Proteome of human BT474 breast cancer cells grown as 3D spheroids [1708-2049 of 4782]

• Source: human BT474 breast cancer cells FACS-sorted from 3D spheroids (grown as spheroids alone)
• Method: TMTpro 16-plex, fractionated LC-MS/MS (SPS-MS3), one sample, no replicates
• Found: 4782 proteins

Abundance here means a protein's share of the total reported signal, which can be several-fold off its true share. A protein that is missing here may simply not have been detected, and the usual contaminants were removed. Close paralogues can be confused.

gene,name,share (ppm)
GMPR2,GMP reductase 2,110
GOLGA1,Golgin subfamily A member 1,110
NTPCR,Cancer-related nucleoside-triphosphatase,110
SEH1L,Nucleoporin SEH1,110
WNK1,Serine/threonine-protein kinase WNK1,110
TUBG1,Tubulin gamma-1 chain,110
CHMP4A,Charged multivesicular body protein 4a,110
RAB1B,Ras-related protein Rab-1B,110
AASDHPPT,L-aminoadipate-semialdehyde dehydrogenase-phosphopantetheinyl transferase,110
DIS3L2,DIS3-like exonuclease 2,110
CSNK1A1,Casein kinase I isoform alpha,110
WDR26,WD repeat-containing protein 26,110
RHEB,GTP-binding protein Rheb,110
GAK,Cyclin-G-associated kinase,110
NAGLU,Alpha-N-acetylglucosaminidase,110
SPATA20,Spermatogenesis-associated protein 20,110
ABCF2,ATP-binding cassette sub-family F member 2,110
P3H1,Prolyl 3-hydroxylase 1,110
HDAC1,Histone deacetylase 1,110
ASH1L,Histone-lysine N-methyltransferase ASH1L,110
RAB3D,Ras-related protein Rab-3D,110
CDK2,Cyclin-dependent kinase 2,110
PPP4C,Serine/threonine-protein phosphatase 4 catalytic subunit,110
ITGA6,Integrin alpha-6,110
RAB3GAP2,Rab3 GTPase-activating protein non-catalytic subunit,110
GBA1,Lysosomal acid glucosylceramidase,110
GBE1,"1,4-alpha-glucan-branching enzyme",110
POLD1,DNA polymerase delta catalytic subunit,110
CAMSAP3,Calmodulin-regulated spectrin-associated protein 3,110
SH3BGRL3,SH3 domain-binding glutamic acid-rich-like protein 3,110
SH3KBP1,SH3 domain-containing kinase-binding protein 1,110
STX5,Syntaxin-5,110
AKAP13,A-kinase anchor protein 13,110
HK2,Hexokinase-2,110
PSMD9,26S proteasome non-ATPase regulatory subunit 9,110
AP4S1,AP-4 complex subunit sigma-1,110
UBE4A,Ubiquitin conjugation factor E4 A,110
ZNF622,Cytoplasmic 60S subunit biogenesis factor ZNF622,110
DPH5,Diphthine methyl ester synthase,110
SUDS3,Sin3 histone deacetylase corepressor complex component SDS3,110
COL12A1,Collagen alpha-1(XII) chain,110
DPP7,Dipeptidyl peptidase 2,110
PLXNB2,Plexin-B2,110
NUP62,Nuclear pore glycoprotein p62,110
IGF2R,Cation-independent mannose-6-phosphate receptor,110
PAK1,Serine/threonine-protein kinase PAK 1,100
CLPX,"ATP-dependent clpX-like chaperone, mitochondrial",100
ZNF598,E3 ubiquitin-protein ligase ZNF598,100
RPL8,Large ribosomal subunit protein uL2,100
POLB,DNA polymerase beta,100
RPS6KA5,Ribosomal protein S6 kinase alpha-5,100
TUBA1C,Tubulin alpha-1C chain,100
ALDH5A1,"Succinate-semialdehyde dehydrogenase, mitochondrial",100
PARP4,Protein mono-ADP-ribosyltransferase PARP4,100
ELOB,Elongin-B,100
CFAP20,Cilia- and flagella-associated protein 20,100
HSPA4L,Heat shock 70 kDa protein 4L,100
RSL1D1,Ribosomal L1 domain-containing protein 1,100
PPP1R9B,Neurabin-2,100
C11orf68,UPF0696 protein C11orf68,100
RAP1A,Ras-related protein Rap-1A,100
FYCO1,FYVE and coiled-coil domain-containing protein 1,100
NOSIP,Nitric oxide synthase-interacting protein,100
NT5DC3,5'-nucleotidase domain-containing protein 3,100
IDH3B,"Isocitrate dehydrogenase [NAD] subunit beta, mitochondrial",100
GCLC,Glutamate--cysteine ligase catalytic subunit,100
TLE1,Transducin-like enhancer protein 1,100
METTL1,tRNA (guanine-N(7)-)-methyltransferase,100
BCAR1,Breast cancer anti-estrogen resistance protein 1,100
TPD52L1,Tumor protein D53,100
NOP16,Nucleolar protein 16,100
CRIP2,Cysteine-rich protein 2,100
UBL4A,Ubiquitin-like protein 4A,100
DNAJC3,DnaJ homolog subfamily C member 3,100
XRN1,5'-3' exoribonuclease 1,100
SLC25A24,Mitochondrial adenyl nucleotide antiporter SLC25A24,100
GUK1,Guanylate kinase,100
ERP44,Endoplasmic reticulum resident protein 44,100
MUC1,Mucin-1,100
TNS3,Tensin-3,100
COL1A1,Collagen alpha-1(I) chain,100
GNA13,Guanine nucleotide-binding protein subunit alpha-13,100
ABI1,Abl interactor 1,100
NFS1,Cysteine desulfurase,100
GRWD1,Glutamate-rich WD repeat-containing protein 1,100
S100A4,Protein S100-A4,100
NELFB,Negative elongation factor B,100
LARS2,"Leucine--tRNA ligase, mitochondrial",100
TXNDC17,Thioredoxin domain-containing protein 17,100
SEC13,Protein SEC13 homolog,100
TCOF1,Treacle protein,100
RPL34,Large ribosomal subunit protein eL34,100
TIGAR,"Fructose-2,6-bisphosphatase TIGAR",100
GADD45GIP1,Large ribosomal subunit protein mL64,99
C3,Complement C3,99
CDK12,Cyclin-dependent kinase 12,99
DDAH2,Putative hydrolase DDAH2,99
MRPL48,Large ribosomal subunit protein mL48,99
MDC1,Mediator of DNA damage checkpoint protein 1,99
ENO2,Gamma-enolase,99
LUC7L3,Luc7-like protein 3,99
MOV10,Helicase MOV-10,99
TSFM,"Elongation factor Ts, mitochondrial",99
RAB8A,Ras-related protein Rab-8A,99
ANXA7,Annexin A7,99
GPX1,Glutathione peroxidase 1,98
SCIN,Scinderin,98
MRPS7,Small ribosomal subunit protein uS7m,98
LMO7,LIM domain only protein 7,98
PBLD,Phenazine biosynthesis-like domain-containing protein,98
OGFR,Opioid growth factor receptor,98
NUDT4,Diphosphoinositol polyphosphate phosphohydrolase 2,98
GALNT3,Polypeptide N-acetylgalactosaminyltransferase 3,98
DLGAP4,Disks large-associated protein 4,98
XPO5,Exportin-5,98
ABR,Active breakpoint cluster region-related protein,98
ILKAP,Integrin-linked kinase-associated serine/threonine phosphatase 2C,98
SMNDC1,Survival of motor neuron-related-splicing factor 30,97
NHLRC2,NHL repeat-containing protein 2,97
UQCC1,Ubiquinol-cytochrome c reductase complex assembly factor 1,97
NHERF2,Na(+)/H(+) exchange regulatory cofactor NHE-RF2,97
PCBD1,Pterin-4-alpha-carbinolamine dehydratase,97
DHTKD1,2-oxoadipate dehydrogenase complex component E1,97
HARS2,"Histidine--tRNA ligase, mitochondrial",97
PMM1,Phosphomannomutase 1,97
TRMT6,tRNA (adenine(58)-N(1))-methyltransferase non-catalytic subunit TRM6,97
SUCLG1,"Succinate--CoA ligase [ADP/GDP-forming] subunit alpha, mitochondrial",97
PNKP,Bifunctional polynucleotide phosphatase/kinase,97
TM9SF4,Transmembrane 9 superfamily member 4,97
GTF2B,Transcription initiation factor IIB,97
MCCC1,"Methylcrotonoyl-CoA carboxylase subunit alpha, mitochondrial",97
EML2,Echinoderm microtubule-associated protein-like 2,97
HMGCL,"Hydroxymethylglutaryl-CoA lyase, mitochondrial",97
MRPL24,Large ribosomal subunit protein uL24m,97
EEF2K,Eukaryotic elongation factor 2 kinase,96
HMGB2,High mobility group protein B2,96
MORF4L1,Mortality factor 4-like protein 1,96
RPP30,Ribonuclease P protein subunit p30,96
CEP170,Centrosomal protein of 170 kDa,96
VPS36,Vacuolar protein-sorting-associated protein 36,96
MMAB,Corrinoid adenosyltransferase MMAB,96
RPRD2,Regulation of nuclear pre-mRNA domain-containing protein 2,96
DDI2,Protein DDI1 homolog 2,96
ARMT1,Damage-control phosphatase ARMT1,96
ABI2,Abl interactor 2,96
PCBP1,Poly(rC)-binding protein 1,96
ARFIP2,Arfaptin-2,96
TXLNG,Gamma-taxilin,96
SCAF11,Protein SCAF11,96
H2AC18,Histone H2A type 2-A,95
COMT,Catechol O-methyltransferase,95
MYDGF,Myeloid-derived growth factor,95
RING1,E3 ubiquitin-protein ligase RING1,95
VDAC2,Non-selective voltage-gated ion channel VDAC2,95
PPP3CA,Protein phosphatase 3 catalytic subunit alpha,95
HOOK3,Protein Hook homolog 3,95
ASS1,Argininosuccinate synthase,95
EFL1,Elongation factor-like GTPase 1,95
JMJD6,Bifunctional arginine demethylase and lysyl-hydroxylase JMJD6,95
TRIOBP,TRIO and F-actin-binding protein,95
YARS2,"Tyrosine--tRNA ligase, mitochondrial",95
SMARCD2,SWI/SNF-related matrix-associated actin-dependent regulator of chromatin subfamily D member 2,95
RAD21,Double-strand-break repair protein rad21 homolog,95
ARFGAP3,ADP-ribosylation factor GTPase-activating protein 3,95
GOLGA5,Golgin subfamily A member 5,95
PPP4R2,Serine/threonine-protein phosphatase 4 regulatory subunit 2,95
PYM1,Partner of Y14 and mago,94
CCDC134,Coiled-coil domain-containing protein 134,94
ATP6V1G1,V-type proton ATPase subunit G 1,94
UEVLD,Ubiquitin-conjugating enzyme E2 variant 3,94
AK3,"GTP:AMP phosphotransferase AK3, mitochondrial",94
MRPS31,Small ribosomal subunit protein mS31,94
PYCR1,"Pyrroline-5-carboxylate reductase 1, mitochondrial",93
RAB35,Ras-related protein Rab-35,93
EPS15L1,Epidermal growth factor receptor substrate 15-like 1,93
CA5B,"Carbonic anhydrase 5B, mitochondrial",93
CDC42BPB,Serine/threonine-protein kinase MRCK beta,93
AFG2A,ATPase family gene 2 protein homolog A,93
TYMS,Thymidylate synthase,93
CLPB,Mitochondrial disaggregase,93
PEPD,Xaa-Pro dipeptidase,93
DHX30,ATP-dependent RNA helicase DHX30,93
HEXIM1,Protein HEXIM1,93
TFIP11,Tuftelin-interacting protein 11,93
AQR,RNA helicase aquarius,93
CNP,"2',3'-cyclic-nucleotide 3'-phosphodiesterase",92
IFT27,Intraflagellar transport protein 27 homolog,92
COMMD3-BMI1,COMMD3-BMI1 readthrough,92
MRPL13,Large ribosomal subunit protein uL13m,92
RPF2,Ribosome production factor 2 homolog,92
CDK5RAP3,CDK5 regulatory subunit-associated protein 3,92
CSTB,Cystatin-B,92
CKAP4,Cytoskeleton-associated protein 4,92
LGALS1,Galectin-1,91
GMPPA,Mannose-1-phosphate guanylyltransferase regulatory subunit alpha,91
OXR1,Oxidation resistance protein 1,91
PFDN2,Prefoldin subunit 2,91
RASA1,Ras GTPase-activating protein 1,91
RABEP1,Rab GTPase-binding effector protein 1,90
PTK2,Focal adhesion kinase 1,90
METTL3,N(6)-adenosine-methyltransferase catalytic subunit METTL3,90
SDF2,Stromal cell-derived factor 2,90
ASCC2,Activating signal cointegrator 1 complex subunit 2,90
NCOR2,Nuclear receptor corepressor 2,90
P4HA2,Prolyl 4-hydroxylase subunit alpha-2,90
STRN,Striatin,90
YTHDF1,YTH domain-containing family protein 1,90
COTL1,Coactosin-like protein,90
ANP32E,Acidic leucine-rich nuclear phosphoprotein 32 family member E,90
CRYZL1,Quinone oxidoreductase-like protein 1,90
NCBP3,Nuclear cap-binding protein subunit 3,90
YTHDC1,YTH domain-containing protein 1,90
SUGP1,SURP and G-patch domain-containing protein 1,89
BAIAP2,BAR/IMD domain-containing adapter protein 2,89
NOP58,Nucleolar protein 58,89
DDX41,Probable ATP-dependent RNA helicase DDX41,89
MTHFS,5-formyltetrahydrofolate cyclo-ligase,89
SUMO1,Small ubiquitin-related modifier 1,89
MRPS35,Small ribosomal subunit protein mS35,89
MRPS9,Small ribosomal subunit protein uS9m,89
RFC2,Replication factor C subunit 2,89
HSPA14,Heat shock 70 kDa protein 14,89
IRGQ,Immunity-related GTPase family Q protein,88
AARSD1,Alanyl-tRNA editing protein Aarsd1,88
TBCC,Tubulin-specific chaperone C,88
PLEKHF1,Pleckstrin homology domain-containing family F member 1,88
MBD3,Methyl-CpG-binding domain protein 3,88
LYPLAL1,Lysophospholipase-like protein 1,88
ETHE1,"Persulfide dioxygenase ETHE1, mitochondrial",87
KIFBP,KIF-binding protein,87
LLGL2,LLGL scribble cell polarity complex component 2,87
ITSN1,Intersectin-1,87
COPG2,Coatomer subunit gamma-2,87
PDZD11,PDZ domain-containing protein 11,87
BAZ1B,Tyrosine-protein kinase BAZ1B,87
CPT2,"Carnitine O-palmitoyltransferase 2, mitochondrial",87
KHDRBS3,"KH domain-containing, RNA-binding, signal transduction-associated protein 3",87
CASP8,Caspase-8,87
SFSWAP,"Splicing factor, suppressor of white-apricot homolog",87
GGPS1,Geranylgeranyl pyrophosphate synthase,87
GALNT7,N-acetylgalactosaminyltransferase 7,87
PBK,Lymphokine-activated killer T-cell-originated protein kinase,86
RPS6KA3,Ribosomal protein S6 kinase alpha-3,86
RAB5A,Ras-related protein Rab-5A,86
PSMD10,26S proteasome non-ATPase regulatory subunit 10,86
ARIH1,E3 ubiquitin-protein ligase ARIH1,86
SRP19,Signal recognition particle 19 kDa protein,86
ZPR1,Zinc finger protein ZPR1,86
MAP2K4,Dual specificity mitogen-activated protein kinase kinase 4,85
TRIP10,Cdc42-interacting protein 4,85
CFDP1,Craniofacial development protein 1,85
RNPC3,RNA-binding region-containing protein 3,85
WDR43,WD repeat-containing protein 43,85
TBRG4,FAST kinase domain-containing protein 4,85
PPP2R5E,Serine/threonine-protein phosphatase 2A 56 kDa regulatory subunit epsilon isoform,85
PURA,Transcriptional activator protein Pur-alpha,85
PKN1,Serine/threonine-protein kinase N1,85
WDR44,WD repeat-containing protein 44,85
PCM1,Pericentriolar material 1 protein,85
ZC2HC1A,Zinc finger C2HC domain-containing protein 1A,85
OSGEP,tRNA N6-adenosine threonylcarbamoyltransferase,85
TRIP12,E3 ubiquitin-protein ligase TRIP12,85
PPM1B,Protein phosphatase 1B,85
TMF1,TATA element modulatory factor,85
AGFG1,Arf-GAP domain and FG repeat-containing protein 1,85
CHMP1B,Charged multivesicular body protein 1b,85
NCK1,SH2/SH3 adapter protein NCK1,85
ZC3H11A,Zinc finger CCCH domain-containing protein 11A,85
MRPL44,Large ribosomal subunit protein mL44,84
LSM2,U6 snRNA-associated Sm-like protein LSm2,84
NDUFS8,"NADH dehydrogenase [ubiquinone] iron-sulfur protein 8, mitochondrial",84
CARMIL1,F-actin-uncapping protein LRRC16A,84
TOR1B,Torsin-1B,84
NOC2L,Nucleolar complex protein 2 homolog,84
NIFK,MKI67 FHA domain-interacting nucleolar phosphoprotein,84
COG8,Conserved oligomeric Golgi complex subunit 8,84
ATP5F1D,"ATP synthase F(1) complex subunit delta, mitochondrial",84
PTCD3,Small ribosomal subunit protein mS39,84
FADD,FAS-associated death domain protein,84
DDX54,ATP-dependent RNA helicase DDX54,84
UNC119B,Protein unc-119 homolog B,84
BICD2,Protein bicaudal D homolog 2,84
MANF,Mesencephalic astrocyte-derived neurotrophic factor,84
LSG1,Large subunit GTPase 1 homolog,84
MTDH,Protein LYRIC,84
RPS5,Small ribosomal subunit protein uS7,84
CERT1,Ceramide transfer protein,84
APLP2,Amyloid beta precursor like protein 2,84
ENOPH1,Enolase-phosphatase E1,83
HMGCS2,"Hydroxymethylglutaryl-CoA synthase, mitochondrial",83
FAU,Ubiquitin-like FUBI-ribosomal protein eS30 fusion protein,83
FMR1,Fragile X messenger ribonucleoprotein 1,83
PARD6B,Partitioning defective 6 homolog beta,83
SMG8,Nonsense-mediated mRNA decay factor SMG8,83
ELP3,Elongator complex protein 3,83
GATAD2B,Transcriptional repressor p66-beta,83
NFKB1,Nuclear factor NF-kappa-B p105 subunit,83
ARHGEF2,Rho guanine nucleotide exchange factor 2,83
GCC2,GRIP and coiled-coil domain-containing protein 2,83
NBEA,Neurobeachin,83
RABGGTB,Geranylgeranyl transferase type-2 subunit beta,83
RTCA,RNA 3'-terminal phosphate cyclase,83
MYBBP1A,Myb-binding protein 1A,83
GYS1,"Glycogen [starch] synthase, muscle",83
MAPRE3,Microtubule-associated protein RP/EB family member 3,83
TRIM33,E3 ubiquitin-protein ligase TRIM33,83
COPS3,COP9 signalosome complex subunit 3,82
DSG2,Desmoglein-2,82
LARP4B,La-related protein 4B,82
BAX,Apoptosis regulator BAX,82
IFI35,Interferon-induced 35 kDa protein,82
NEMF,Ribosome quality control complex subunit NEMF,82
HSPA1L,Heat shock 70 kDa protein 1-like,82
MDP1,Magnesium-dependent phosphatase 1,82
UBE2E3,Ubiquitin-conjugating enzyme E2 E3,82
VPS26B,Vacuolar protein sorting-associated protein 26B,82
CZIB,CXXC motif containing zinc binding protein,82
PAXX,Protein PAXX,81
ZNF326,DBIRD complex subunit ZNF326,81
ARHGAP27,Rho GTPase-activating protein 27,81
RALA,Ras-related protein Ral-A,81
RBM5,RNA-binding protein 5,81
PRC1,Protein regulator of cytokinesis 1,81
CIAO1,Probable cytosolic iron-sulfur protein assembly protein CIAO1,81
EPM2AIP1,EPM2A-interacting protein 1,81
H2AZ1,Histone H2A.Z,81
ARMC1,Armadillo repeat-containing protein 1,81
CWF19L1,CWF19-like protein 1,81
ANP32A,Acidic leucine-rich nuclear phosphoprotein 32 family member A,81
WIZ,Protein Wiz,81
HERC4,Probable E3 ubiquitin-protein ligase HERC4,81
CNOT9,CCR4-NOT transcription complex subunit 9,80
EMG1,Ribosomal RNA small subunit methyltransferase NEP1,80
CENPF,Centromere protein F,80
METTL16,RNA N(6)-adenosine-methyltransferase METTL16,80
IRF2BPL,Probable E3 ubiquitin-protein ligase IRF2BPL,80
TMED9,Transmembrane emp24 domain-containing protein 9,80
ERH,Enhancer of rudimentary homolog,80
MRPL28,Large ribosomal subunit protein bL28m,80
PIK3R2,Phosphatidylinositol 3-kinase regulatory subunit beta,80
NIBAN1,Protein Niban 1,80
FNBP4,Formin-binding protein 4,80